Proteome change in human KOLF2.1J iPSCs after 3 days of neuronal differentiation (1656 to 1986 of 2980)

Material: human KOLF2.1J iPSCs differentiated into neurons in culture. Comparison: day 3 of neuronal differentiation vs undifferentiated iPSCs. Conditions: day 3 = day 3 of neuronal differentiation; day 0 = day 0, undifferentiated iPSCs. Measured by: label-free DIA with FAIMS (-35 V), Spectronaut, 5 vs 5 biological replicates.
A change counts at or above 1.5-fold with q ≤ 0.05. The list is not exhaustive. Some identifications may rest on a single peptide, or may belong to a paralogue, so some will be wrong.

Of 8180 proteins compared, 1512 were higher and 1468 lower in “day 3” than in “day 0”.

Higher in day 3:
gene name	accession	protein name	factor	same direction in	q
SBF1	O95248	Myotubularin-related protein 5	2.2×	5/5	1e-06
MED13	Q9UHV7	Mediator of RNA polymerase II transcription subunit 13	2.2×	5/5	4e-05
ASTN2	O75129	Astrotactin-2	2.2×	5/5	0.05
LPGAT1	Q92604	Acyl-CoA:lysophosphatidylglycerol acyltransferase 1	2.2×	5/5	5e-06
FRYL	O94915	Protein furry homolog-like	2.2×	5/5	8e-06
NPTN	Q9Y639	Neuroplastin	2.2×	5/5	0.01
GNAS	P63092	Guanine nucleotide-binding protein G(s) subunit alpha isoforms short	2.2×	5/5	2e-07
PDZRN3	Q9UPQ7	E3 ubiquitin-protein ligase PDZRN3	2.2×	5/5	0.0001
NRG1	A0A494C043	Pro-neuregulin-1, membrane-bound isoform	2.2×	5/5	0.007
MECP2	P51608	Methyl-CpG-binding protein 2	2.2×	5/5	4e-06
PEX11B	O96011	Peroxisomal membrane protein 11B	2.2×	5/5	0.0003
A0A3B3ITR4	A0A3B3ITR4	Krev interaction trapped protein 1	2.2×	5/5	0.0001
OBSCN	Q5VST9	Obscurin	2.2×	5/5	0.007
BIN1	O00499	Myc box-dependent-interacting protein 1	2.2×	5/5	5e-06
DDAH2	O95865	Putative hydrolase DDAH2	2.1×	5/5	0.0003
TRAPPC14	Q8WVR3	Trafficking protein particle complex subunit 14	2.1×	5/5	0.02
B3GALT6	Q96L58	Beta-1,3-galactosyltransferase 6	2.1×	5/5	0.0004
ARMH3	Q5T2E6	Armadillo-like helical domain-containing protein 3	2.1×	5/5	2e-06
SLK	Q9H2G2	STE20-like serine/threonine-protein kinase	2.1×	5/5	3e-06
ACSF3	Q4G176	Malonate--CoA ligase ACSF3, mitochondrial	2.1×	5/5	3e-05
RC3H2	Q9HBD1	Roquin-2	2.1×	4/4	0.01
TCEANC2	Q96MN5	Transcription elongation factor A N-terminal and central domain-containing protein 2	2.1×	5/5	0.0001
FDXR	P22570	NADPH:adrenodoxin oxidoreductase, mitochondrial	2.1×	5/5	2e-07
SOX9	P48436	Transcription factor SOX-9	2.1×	5/5	0.001
IFI16	Q16666	Gamma-interferon-inducible protein 16	2.1×	5/5	0.004
NRM	Q8IXM6	Nurim	2.1×	5/5	5e-06
SYNE2	Q8WXH0	Nesprin-2	2.1×	5/5	8e-06
H2BC12/H2BC11/H2BC17/…	O60814	Histone H2B type 1-K	2.1×	5/5	0.0004
EPC2	Q52LR7	Enhancer of polycomb homolog 2	2.1×	5/5	0.008
NLN	Q9BYT8	Neurolysin, mitochondrial	2.1×	5/5	0.0002
BRD1	O95696	Bromodomain-containing protein 1	2.1×	5/5	1e-06
PAN2	Q504Q3	PAN2-PAN3 deadenylation complex catalytic subunit PAN2	2.1×	5/5	0.0006
FBXW8	Q8N3Y1	F-box/WD repeat-containing protein 8	2.1×	5/5	2e-05
SLC37A4	O43826	Glucose-6-phosphate exchanger SLC37A4	2.1×	4/4	0.02
BAZ1B	Q9UIG0	Tyrosine-protein kinase BAZ1B	2.1×	5/5	9e-08
UAP1	Q16222	UDP-N-acetylhexosamine pyrophosphorylase	2.1×	5/5	3e-06
CILP2	Q8IUL8	Cartilage intermediate layer protein 2	2.1×	5/5	0.002
ARL5A	Q9Y689	ADP-ribosylation factor-like protein 5A	2.1×	5/5	0.0002
ABCB6	Q9NP58	ATP-binding cassette sub-family B member 6	2.1×	5/5	0.0003
KIF5C	O60282	Kinesin heavy chain isoform 5C	2.1×	5/5	6e-07
RTL1	A6NKG5	Retrotransposon-like protein 1	2.1×	5/5	2e-05
H3C1/H3-3A/H3-4/…	P68431	Histone H3.1	2.1×	5/5	0.001
MTPN	P58546	Myotrophin	2.1×	5/5	0.01
AK3	Q9UIJ7	GTP:AMP phosphotransferase AK3, mitochondrial	2.1×	5/5	4e-06
PIGK	Q92643	GPI-anchor transamidase	2.1×	5/5	0.001
VAMP2	P63027	Vesicle-associated membrane protein 2	2.1×	5/5	0.0001
MCC	P23508	Colorectal mutant cancer protein	2.1×	5/5	6e-05
EML2	O95834	Echinoderm microtubule-associated protein-like 2	2.1×	5/5	0.02
MAPKBP1	O60336	Mitogen-activated protein kinase-binding protein 1	2.1×	5/5	0.001
MACROD1	Q9BQ69	ADP-ribose glycohydrolase MACROD1	2.1×	5/5	0.001
MBTPS2	O43462	Membrane-bound transcription factor site-2 protease	2.1×	5/5	5e-05
CHD7	Q9P2D1	Chromodomain-helicase-DNA-binding protein 7	2.1×	5/5	1e-07
PHF1	E9PQT8	PHD finger protein 1	2.1×	5/5	0.007
FAM13A	O94988	Protein FAM13A	2.1×	5/5	0.002
IFT140	Q96RY7	Intraflagellar transport protein 140 homolog	2.1×	5/5	0.02
JAM3	Q9BX67	Junctional adhesion molecule C	2.1×	5/5	2e-06
TRMT10A	Q8TBZ6	tRNA methyltransferase 10 homolog A	2.1×	5/5	0.007
ZNF654	Q8IZM8	Zinc finger protein 654	2.1×	5/5	0.002
PIK3CA	P42336	Phosphatidylinositol 4,5-bisphosphate 3-kinase catalytic subunit alpha isoform	2.1×	5/5	0.002
OSBPL5	Q9H0X9	Oxysterol-binding protein-related protein 5	2.1×	5/5	0.0006
VPS11	Q9H270	Vacuolar protein sorting-associated protein 11 homolog	2.1×	5/5	2e-05
MBD1	A0A0A0MS90	Methyl-CpG-binding domain protein 1	2.1×	5/5	1e-05
NSD2	O96028	Histone-lysine N-methyltransferase NSD2	2.1×	5/5	1e-05
GUK1	Q16774	Guanylate kinase	2.1×	5/5	0.004
TAF5L	O75529	TAF5-like RNA polymerase II p300/CBP-associated factor-associated factor 65 kDa subunit 5L	2.1×	5/5	0.0005
ILKAP	Q9H0C8	Integrin-linked kinase-associated serine/threonine phosphatase 2C	2.1×	5/5	0.01
AP3B2	Q13367	AP-3 complex subunit beta-2	2.1×	5/5	1e-06
CSPG4	Q6UVK1	Chondroitin sulfate proteoglycan 4	2.1×	5/5	0.0006
KIF13A	Q9H1H9	Kinesin-like protein KIF13A	2.1×	5/5	0.0001
FBRS	J3KNZ9	Fibrosin	2.1×	5/5	0.01
ATP11B	Q9Y2G3	Phospholipid-transporting ATPase IF	2.1×	5/5	0.02
JMJD7	P0C870	Bifunctional peptidase and (3S)-lysyl hydroxylase JMJD7	2.1×	5/5	0.0002
TRAPPC6B	Q86SZ2	Trafficking protein particle complex subunit 6B	2.1×	5/5	0.003
CSRNP2	Q9H175	Cysteine/serine-rich nuclear protein 2	2.1×	5/5	0.03
HSD17B11	Q8NBQ5	Estradiol 17-beta-dehydrogenase 11	2.1×	5/5	0.0006
SLC25A44	Q96H78	Solute carrier family 25 member 44	2.1×	5/5	0.03
ENTPD6	O75354	Ectonucleoside triphosphate diphosphohydrolase 6	2.1×	5/5	9e-05
AIP	O00170	AH receptor-interacting protein	2.1×	5/5	2e-05
SLC27A1	Q6PCB7	Long-chain fatty acid transport protein 1	2.1×	5/5	0.003
STAM	Q92783	Signal transducing adapter molecule 1	2.1×	5/5	6e-05
KHNYN	O15037	Protein KHNYN	2×	5/5	5e-06
CPVL	Q9H3G5	Probable serine carboxypeptidase CPVL	2×	5/5	2e-06
ADARB1	P78563	Double-stranded RNA-specific editase 1	2×	5/5	0.005
WDR37	Q9Y2I8	WD repeat-containing protein 37	2×	5/5	0.001
RELA	Q04206	Transcription factor p65	2×	5/5	0.0001
LAMA1	P25391	Laminin subunit alpha-1	2×	5/5	6e-05
C5orf24	Q7Z6I8	UPF0461 protein C5orf24	2×	5/5	0.02
ARB2A	Q8WUF8	Cotranscriptional regulator ARB2A	2×	5/5	0.004
PLOD2	O00469	Procollagen-lysine,2-oxoglutarate 5-dioxygenase 2	2×	5/5	0.0002
MSI2	Q96DH6	RNA-binding protein Musashi homolog 2	2×	5/5	3e-05
PCK2	Q16822	Phosphoenolpyruvate carboxykinase [GTP], mitochondrial	2×	5/5	3e-06
TST	Q16762	Thiosulfate sulfurtransferase	2×	5/5	3e-06
PREP	P48147	Prolyl endopeptidase	2×	5/5	2e-06
SH3PXD2A	Q5TCZ1	SH3 and PX domain-containing protein 2A	2×	5/5	0.0007
SNX9	Q9Y5X1	Sorting nexin-9	2×	5/5	1e-07
GSTM3	P21266	Glutathione S-transferase Mu 3	2×	5/5	0.02
DNM3	Q9UQ16	Dynamin-3	2×	5/5	9e-07
TMED4	Q7Z7H5	Transmembrane emp24 domain-containing protein 4	2×	5/5	9e-05
ERCC1	P07992	DNA excision repair protein ERCC-1	2×	5/5	4e-05
ALG9	Q9H6U8	Alpha-1,2-mannosyltransferase ALG9	2×	5/5	2e-05
MAPK8	P45983	Mitogen-activated protein kinase 8	2×	5/5	0.0005
GCAT	O75600	2-amino-3-ketobutyrate coenzyme A ligase, mitochondrial	2×	5/5	5e-05
MADD	Q8WXG6	MAP kinase-activating death domain protein	2×	5/5	6e-05
PDLIM3	Q53GG5	PDZ and LIM domain protein 3	2×	5/5	0.03
VPS37D	Q86XT2	Vacuolar protein sorting-associated protein 37D	2×	5/5	0.05
CNTN1	Q12860	Contactin-1	2×	5/5	6e-06
MCTS2	A0A3B3IRV3	Malignant T-cell-amplified sequence 2	2×	5/5	0.001
KSR1	Q8IVT5	Kinase suppressor of Ras 1	2×	5/5	2e-05
TCEA2	Q15560	Transcription elongation factor A protein 2	2×	5/5	2e-05
OSBPL6	Q9BZF3	Oxysterol-binding protein-related protein 6	2×	5/5	0.002
GNB4	Q9HAV0	Guanine nucleotide-binding protein subunit beta-4	2×	4/4	0.02
FAM120C	Q9NX05	Constitutive coactivator of PPAR-gamma-like protein 2	2×	5/5	8e-05
ODF2	Q5BJF6	Outer dense fiber protein 2	2×	5/5	0.002
TFB1M	Q8WVM0	Dimethyladenosine transferase 1, mitochondrial	2×	5/5	0.02
GBA1	P04062	Lysosomal acid glucosylceramidase	2×	5/5	8e-06
MED12	Q93074	Mediator of RNA polymerase II transcription subunit 12	2×	5/5	6e-06
NR2C2	P49116	Nuclear receptor subfamily 2 group C member 2	2×	5/5	0.003
RCOR2	Q8IZ40	REST corepressor 2	2×	5/5	8e-07
WDFY3	Q8IZQ1	WD repeat and FYVE domain-containing protein 3	2×	5/5	7e-05
SH3RF1	Q7Z6J0	E3 ubiquitin-protein ligase SH3RF1	2×	5/5	0.01
STMN1	P16949	Stathmin	2×	5/5	0.0002
FRG1	Q14331	Protein FRG1	2×	5/5	2e-06
STK38	Q15208	Serine/threonine-protein kinase 38	2×	5/5	0.0004
TRIO	O75962	Triple functional domain protein	2×	5/5	2e-06
GLI4	P10075	Zinc finger protein GLI4	2×	5/5	0.008
CENPV	Q7Z7K6	Centromere protein V	2×	5/5	8e-07
GLT8D1	Q68CQ7	Glycosyltransferase 8 domain-containing protein 1	2×	5/5	0.006
SEPTIN11	Q9NVA2	Septin-11	2×	5/5	7e-06
VAMP4	O75379	Vesicle-associated membrane protein 4	2×	5/5	7e-05
TOR2A	Q5JU69	Torsin-2A	2×	5/5	0.001
MYCBP2	O75592	E3 ubiquitin-protein ligase MYCBP2	2×	5/5	2e-05
FGD4	F8VWL3	FYVE, RhoGEF and PH domain containing 4	2×	5/5	6e-07
USP35	Q9P2H5	Ubiquitin carboxyl-terminal hydrolase 35	2×	5/5	0.01
MAP4K5	Q9Y4K4	Mitogen-activated protein kinase kinase kinase kinase 5	2×	5/5	1e-05
SNX4	O95219	Sorting nexin-4	2×	5/5	9e-07
FAM20B	O75063	Glycosaminoglycan xylosylkinase	2×	5/5	8e-06
AMPH	P49418	Amphiphysin	2×	5/5	7e-05
FLOT1	O75955	Flotillin-1	2×	5/5	1e-06
PGM1	P36871	Phosphoglucomutase-1	2×	5/5	3e-06
KDM5A	P29375	Lysine-specific demethylase 5A	2×	5/5	5e-06
PPME1	Q9Y570	Protein phosphatase methylesterase 1	2×	5/5	9e-06
IKBIP	Q70UQ0	Inhibitor of nuclear factor kappa-B kinase-interacting protein	2×	5/5	4e-06
PLCD1	P51178	1-phosphatidylinositol 4,5-bisphosphate phosphodiesterase delta-1	2×	5/5	6e-06
FAM171A2	A8MVW0	Protein FAM171A2	2×	5/5	0.0001
ZSWIM8	A7E2V4	Zinc finger SWIM domain-containing protein 8	2×	5/5	0.0003
LDB1	Q86U70	LIM domain-binding protein 1	2×	5/5	0.0002
WWC3	Q9ULE0	Protein WWC3	2×	5/5	0.002
CUL7	Q14999	Cullin-7	2×	5/5	0.0006
ZBTB14	O43829	Zinc finger and BTB domain-containing protein 14	2×	5/5	0.03
NEIL2	Q969S2	Endonuclease 8-like 2	2×	5/5	1e-05
CDC42BPA	Q5VT25	Serine/threonine-protein kinase MRCK alpha	2×	5/5	0.0007
DCTN4	Q9UJW0	Dynactin subunit 4	2×	5/5	1e-06
PKM	P14618	Pyruvate kinase PKM	2×	5/5	2e-07
FXR2	P51116	RNA-binding protein FXR2	2×	5/5	1e-06
BPNT2	Q9NX62	Golgi-resident adenosine 3',5'-bisphosphate 3'-phosphatase	2×	5/5	1e-05
RFX5	P48382	DNA-binding protein RFX5	1.9×	5/5	0.0001
PHF20L1	A8MW92	PHD finger protein 20-like protein 1	1.9×	5/5	0.01
YJU2B	P13994	Probable splicing factor YJU2B	1.9×	5/5	0.0004
SCARB2	Q14108	Lysosome membrane protein 2	1.9×	5/5	0.0005
MED13L	Q71F56	Mediator of RNA polymerase II transcription subunit 13-like	1.9×	5/5	0.004
PALLD	Q8WX93	Palladin	1.9×	5/5	3e-05
DENND5A	Q6IQ26	DENN domain-containing protein 5A	1.9×	5/5	4e-05
PRODH	O43272	Proline dehydrogenase 1, mitochondrial	1.9×	5/5	2e-05
PURA	Q00577	Transcriptional activator protein Pur-alpha	1.9×	5/5	0.04
MACROH2A1	O75367	Core histone macro-H2A.1	1.9×	5/5	7e-05
TMED5	Q9Y3A6	Transmembrane emp24 domain-containing protein 5	1.9×	5/5	0.003

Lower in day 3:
symbol	protein id	description	factor	same direction in	q
SPDL1	Q96EA4	Protein Spindly	2.1×	5/5	0.0005
FBXO33	Q7Z6M2	F-box only protein 33	2.1×	2/2	0.03
FOXH1	O75593	Forkhead box protein H1	2.1×	2/2	0.002
LPP	Q93052	Lipoma-preferred partner	2.1×	5/5	4e-05
L3HYPDH	Q96EM0	Trans-3-hydroxy-L-proline dehydratase	2.1×	5/5	0.002
EMB	Q6PCB8	Embigin	2×	5/5	9e-05
AASS	Q9UDR5	Alpha-aminoadipic semialdehyde synthase, mitochondrial	2×	5/5	8e-05
SYN2	Q92777	Synapsin-2	2×	5/5	0.009
CHAC2	Q8WUX2	Glutathione-specific gamma-glutamylcyclotransferase 2	2×	5/5	0.001
TCEAL2	Q9H3H9	Transcription elongation factor A protein-like 2	2×	5/5	0.005
C2CD4C	Q8TF44	C2 calcium-dependent domain-containing protein 4C	2×	5/5	0.02
ATXN2	Q99700	Ataxin-2	2×	5/5	0.0001
NOP16	Q9Y3C1	Nucleolar protein 16	2×	5/5	0.0003
MORF4L2	Q15014	Mortality factor 4-like protein 2	2×	5/5	0.001
BAIAP2L1	Q9UHR4	BAR/IMD domain-containing adapter protein 2-like 1	2×	4/5	0.05
MYH1	P12882	Myosin-1	2×	5/5	9e-05
ARHGAP12	Q8IWW6	Rho GTPase-activating protein 12	2×	5/5	4e-06
NUFIP2	Q7Z417	FMR1-interacting protein NUFIP2	2×	5/5	0.0003
ANKRD27	Q96NW4	Ankyrin repeat domain-containing protein 27	2×	5/5	0.0004
SIRT5	Q9NXA8	NAD-dependent protein deacylase sirtuin-5, mitochondrial	2×	5/5	4e-06
TRIM5	Q9C035	Tripartite motif-containing protein 5	2×	5/5	9e-05
COL26A1	Q96A83	Collagen alpha-1(XXVI) chain	2×	5/5	0.0006
SLC16A1	P53985	Monocarboxylate transporter 1	2×	5/5	5e-05
TPX2	Q9ULW0	Targeting protein for Xklp2	2×	5/5	0.0004
PSME3IP1	Q9GZU8	PSME3-interacting protein	2×	5/5	0.003
THEMIS2	Q5TEJ8	Protein THEMIS2	2×	5/5	6e-05
RPL36A	J3KQN4	Ribosomal protein L36a	2×	5/5	0.0003
MDN1	Q9NU22	Midasin	2×	5/5	4e-06
STOX2	Q9P2F5	Storkhead-box protein 2	2×	3/3	0.03
G2E3	Q7L622	G2/M phase-specific E3 ubiquitin-protein ligase	2×	5/5	0.004
ADSS2	P30520	Adenylosuccinate synthetase isozyme 2	2×	5/5	7e-07
GTSE1	Q9NYZ3	G2 and S phase-expressed protein 1	2×	5/5	0.0005
EIF2D	P41214	Eukaryotic translation initiation factor 2D	2×	5/5	4e-06
MTHFD1L	Q6UB35	Monofunctional C1-tetrahydrofolate synthase, mitochondrial	2×	5/5	1e-06
TRO	Q12816	Trophinin	2×	5/5	0.0004
TFRC	P02786	Transferrin receptor protein 1	2×	5/5	8e-08
MMADHC	Q9H3L0	Cobalamin trafficking protein CblD	2×	5/5	2e-06
FAM169A	Q9Y6X4	Soluble lamin-associated protein of 75 kDa	2×	5/5	0.003
CBL	P22681	E3 ubiquitin-protein ligase CBL	2×	5/5	1e-06
NDUFAF2	Q8N183	NADH dehydrogenase [ubiquinone] 1 alpha subcomplex assembly factor 2	2×	5/5	0.003
TKT	P29401	Transketolase	2×	5/5	2e-05
LRP8	Q14114	Low-density lipoprotein receptor-related protein 8	2×	5/5	0.004
SAR1A	Q9NR31	Small COPII coat GTPase SAR1A	2×	5/5	0.02
SLC2A3	P11169	Solute carrier family 2, facilitated glucose transporter member 3	2×	5/5	0.0003
DTX2	Q86UW9	Probable E3 ubiquitin-protein ligase DTX2	2×	5/5	4e-06
MIX23	Q4VC31	Protein MIX23	2×	5/5	6e-05
PSAT1	Q9Y617	Phosphoserine aminotransferase	2×	5/5	2e-06
PDF	Q9HBH1	Peptide deformylase, mitochondrial	2×	5/5	8e-06
ZNF281	Q9Y2X9	Zinc finger protein 281	2×	5/5	7e-06
ZNF277	Q9NRM2	Zinc finger protein 277	2×	5/5	0.0005
AKT1S1	Q96B36	Proline-rich AKT1 substrate 1	2×	5/5	0.002
FTSJ1	Q9UET6	tRNA (cytidine(32)/guanosine(34)-2'-O)-methyltransferase	2×	5/5	0.02
RPL35	P42766	Large ribosomal subunit protein uL29	2×	5/5	0.03
CTSC	P53634	Dipeptidyl peptidase 1	2×	5/5	0.005
ACACA	Q13085	Acetyl-CoA carboxylase 1	2×	5/5	7e-06
NUDT9	Q9BW91	ADP-ribose pyrophosphatase, mitochondrial	2×	5/5	0.0001
C1QBP	Q07021	Complement component 1 Q subcomponent-binding protein, mitochondrial	2×	5/5	0.002
PRKCA	P17252	Protein kinase C alpha type	2×	4/4	0.004
SPTLC2	O15270	Serine palmitoyltransferase 2	2×	5/5	5e-05
SYPL1	Q16563	Synaptophysin-like protein 1	2×	5/5	5e-06
TRIM37	O94972	E3 ubiquitin-protein ligase TRIM37	2×	5/5	0.002
USO1	O60763	General vesicular transport factor p115	2×	5/5	3e-06
PINX1	Q96BK5	PIN2/TERF1-interacting telomerase inhibitor 1	2×	5/5	0.0003
TTLL12	Q14166	Tubulin--tyrosine ligase-like protein 12	2×	5/5	2e-07
NPAT	Q14207	Protein NPAT	2×	5/5	0.02
INO80D	Q53TQ3	INO80 complex subunit D	2×	5/5	0.01
GPX8	Q8TED1	Probable glutathione peroxidase 8	1.9×	5/5	2e-05
COL18A1	P39060	Collagen alpha-1(XVIII) chain	1.9×	5/5	6e-06
ECD	O95905	Protein ecdysoneless homolog	1.9×	5/5	0.002
RTEL1	Q9NZ71	Regulator of telomere elongation helicase 1	1.9×	5/5	0.0008
SLC35A2	P78381	UDP-galactose translocator	1.9×	5/5	0.006
ZNF766	Q5HY98	Zinc finger protein 766	1.9×	4/4	0.03
GRB10	Q13322	Growth factor receptor-bound protein 10	1.9×	5/5	2e-05
CALD1	E7EX44	Caldesmon 1	1.9×	5/5	0.001
KIF1A	Q12756	Kinesin-like protein KIF1A	1.9×	5/5	1e-05
OIP5	O43482	Protein Mis18-beta	1.9×	5/5	2e-05
SLC6A15	Q9H2J7	Sodium-dependent neutral amino acid transporter B(0)AT2	1.9×	5/5	0.004
SETD6	Q8TBK2	N-lysine methyltransferase SETD6	1.9×	5/5	2e-05
BAG2	O95816	BAG family molecular chaperone regulator 2	1.9×	5/5	2e-06
BET1L	Q9NYM9	BET1-like protein	1.9×	5/5	0.01
TCF7L1	Q9HCS4	Transcription factor 7-like 1	1.9×	5/5	0.0009
EPB41L4B	Q9H329	Band 4.1-like protein 4B	1.9×	5/5	0.0007
PMS2P11	Q13670	Putative postmeiotic segregation increased 2-like protein 11	1.9×	5/5	0.0002
EIF4B	P23588	Eukaryotic translation initiation factor 4B	1.9×	5/5	0.0006
PNP	P00491	Purine nucleoside phosphorylase	1.9×	5/5	2e-05
EMILIN3	Q9NT22	EMILIN-3	1.9×	5/5	0.02
PXN	P49023	Paxillin	1.9×	5/5	0.001
PDP2	Q9P2J9	[Pyruvate dehydrogenase [acetyl-transferring]]-phosphatase 2, mitochondrial	1.9×	5/5	0.0004
ZNHIT2	Q9UHR6	Zinc finger HIT domain-containing protein 2	1.9×	5/5	6e-06
MAP3K7	O43318	Mitogen-activated protein kinase kinase kinase 7	1.9×	5/5	0.0001
CDV3	Q9UKY7	Protein CDV3 homolog	1.9×	4/5	0.02
SWAP70	Q9UH65	Switch-associated protein 70	1.9×	5/5	0.0002
CARMIL1	Q5VZK9	F-actin-uncapping protein LRRC16A	1.9×	5/5	0.0001
TARBP1	Q13395	tRNA (guanosine(18)-2'-O)-methyltransferase TARBP1	1.9×	5/5	0.005
MRPS34	P82930	Small ribosomal subunit protein mS34	1.9×	5/5	0.0009
ZNF593	O00488	Zinc finger protein 593	1.9×	5/5	0.001
MGAT4B	Q9UQ53	Alpha-1,3-mannosyl-glycoprotein 4-beta-N-acetylglucosaminyltransferase B	1.9×	5/5	0.0004
MOV10	Q9HCE1	Helicase MOV-10	1.9×	5/5	1e-06
UBXN2A	P68543	UBX domain-containing protein 2A	1.9×	5/5	5e-05
OAS3	Q9Y6K5	2'-5'-oligoadenylate synthase 3	1.9×	4/4	0.01
HERC5	Q9UII4	E3 ISG15--protein ligase HERC5	1.9×	5/5	0.0004
METTL2B	Q6P1Q9	tRNA N(3)-cytidine methyltransferase METTL2B	1.9×	5/5	8e-06
CAD	P27708	Multifunctional protein CAD	1.9×	5/5	1e-06
FDFT1	P37268	Squalene synthase	1.9×	5/5	1e-06
DENND1A	Q8TEH3	DENN domain-containing protein 1A	1.9×	5/5	0.001
ATAD3B	Q5T9A4	ATPase family AAA domain-containing protein 3B	1.9×	5/5	0.002
RPS27	P42677	Small ribosomal subunit protein eS27	1.9×	5/5	2e-05
PJA1	Q8NG27	E3 ubiquitin-protein ligase Praja-1	1.9×	5/5	0.007
DFFB	O76075	DNA fragmentation factor subunit beta	1.9×	3/3	0.04
TET1	Q8NFU7	Methylcytosine dioxygenase TET1	1.9×	5/5	0.0005
IGFBP2	P18065	Insulin-like growth factor-binding protein 2	1.9×	5/5	0.0001
STXBP4	Q6ZWJ1	Syntaxin-binding protein 4	1.9×	5/5	2e-05
RNF4	P78317	E3 ubiquitin-protein ligase RNF4	1.9×	4/4	0.01
TUT1	Q9H6E5	Speckle targeted PIP5K1A-regulated poly(A) polymerase	1.9×	5/5	0.001
GPI	P06744	Glucose-6-phosphate isomerase	1.9×	5/5	4e-05
PAGR1	Q9BTK6	PAXIP1-associated glutamate-rich protein 1	1.9×	4/4	0.01
AHNAK	Q09666	Neuroblast differentiation-associated protein AHNAK	1.9×	5/5	0.0005
PKMYT1	Q99640	Membrane-associated tyrosine- and threonine-specific cdc2-inhibitory kinase	1.9×	5/5	9e-05
FLNA	P21333	Filamin-A	1.9×	5/5	2e-06
MNAT1	P51948	CDK-activating kinase assembly factor MAT1	1.9×	5/5	0.007
LSG1	Q9H089	Large subunit GTPase 1 homolog	1.9×	5/5	3e-07
SHC1	P29353	SHC-transforming protein 1	1.9×	5/5	6e-07
IMPA2	O14732	Inositol monophosphatase 2	1.9×	3/3	0.05
TNS3	Q68CZ2	Tensin-3	1.9×	5/5	9e-06
PLCG2	P16885	1-phosphatidylinositol 4,5-bisphosphate phosphodiesterase gamma-2	1.9×	5/5	0.04
PAN3	Q58A45	PAN2-PAN3 deadenylation complex subunit PAN3	1.9×	5/5	0.0007
ADAT2	Q7Z6V5	tRNA-specific adenosine deaminase 2	1.9×	5/5	1e-05
ATP6V1G2	O95670	V-type proton ATPase subunit G 2	1.9×	5/5	0.03
PRORP	O15091	Mitochondrial ribonuclease P catalytic subunit	1.9×	5/5	0.0002
DPH2	Q9BQC3	2-(3-amino-3-carboxypropyl)histidine synthase subunit 2	1.9×	5/5	2e-06
ARHGAP1	Q07960	Rho GTPase-activating protein 1	1.9×	5/5	2e-06
LSM14B	Q9BX40	Protein LSM14 homolog B	1.9×	5/5	0.004
DDX3Y	O15523	ATP-dependent RNA helicase DDX3Y	1.9×	5/5	2e-06
ATN1	P54259	Atrophin-1	1.9×	5/5	0.04
LRRN1	Q6UXK5	Leucine-rich repeat neuronal protein 1	1.9×	5/5	0.0002
CCDC28B	Q9BUN5	Coiled-coil domain-containing protein 28B	1.9×	4/4	0.003
CCDC77	Q9BR77	Coiled-coil domain-containing protein 77	1.9×	5/5	0.001
PTBP3	O95758	Polypyrimidine tract-binding protein 3	1.9×	5/5	1e-05
ZNF121	P58317	Zinc finger protein 121	1.9×	5/5	0.009
REXO2	Q9Y3B8	Oligoribonuclease, mitochondrial	1.9×	5/5	2e-06
KCMF1	Q9P0J7	E3 ubiquitin-protein ligase KCMF1	1.9×	5/5	0.0006
LPIN2	Q92539	Phosphatidate phosphatase LPIN2	1.9×	5/5	0.0004
LYAR	Q9NX58	Cell growth-regulating nucleolar protein	1.9×	5/5	0.001
LAMB2	P55268	Laminin subunit beta-2	1.9×	5/5	0.0002
LZTS2	Q9BRK4	Leucine zipper putative tumor suppressor 2	1.9×	5/5	0.03
PCM1	A0A5H1ZRS1	Pericentriolar material 1	1.9×	5/5	0.0002
LRRFIP1	Q32MZ4	Leucine-rich repeat flightless-interacting protein 1	1.9×	5/5	0.002
POLR1H	Q9P1U0	DNA-directed RNA polymerase I subunit RPA12	1.8×	5/5	0.002
HLA-A	P04439	HLA class I histocompatibility antigen, A alpha chain	1.8×	5/5	0.0006
RIPOR2	Q9Y4F9	Rho family-interacting cell polarization regulator 2	1.8×	5/5	0.004
SMIM26	A0A096LP01	Small integral membrane protein 26	1.8×	5/5	0.0006
DEPDC1B	Q8WUY9	DEP domain-containing protein 1B	1.8×	5/5	0.0002
SASS6	Q6UVJ0	Spindle assembly abnormal protein 6 homolog	1.8×	5/5	0.03
FBLN1	P23142	Fibulin-1	1.8×	5/5	0.0004
MUTYH	Q9UIF7	Adenine DNA glycosylase	1.8×	5/5	3e-05
POLR1G	O15446	DNA-directed RNA polymerase I subunit RPA34	1.8×	5/5	0.001
ARG2	P78540	Arginase-2, mitochondrial	1.8×	5/5	0.0002
SMS	P52788	Spermine synthase	1.8×	5/5	2e-05
CDC14A	Q9UNH5	Dual specificity protein phosphatase CDC14A	1.8×	5/5	0.01
USP33	Q8TEY7	Ubiquitin carboxyl-terminal hydrolase 33	1.8×	5/5	0.0002
POLRMT	O00411	DNA-directed RNA polymerase, mitochondrial	1.8×	5/5	4e-05
CTSH	P09668	Pro-cathepsin H	1.8×	4/4	0.001
GRAMD1A	Q96CP6	Protein Aster-A	1.8×	5/5	4e-06
GPRC5C	Q9NQ84	G-protein coupled receptor family C group 5 member C	1.8×	5/5	0.004
AK4	P27144	Adenylate kinase 4, mitochondrial	1.8×	5/5	0.0008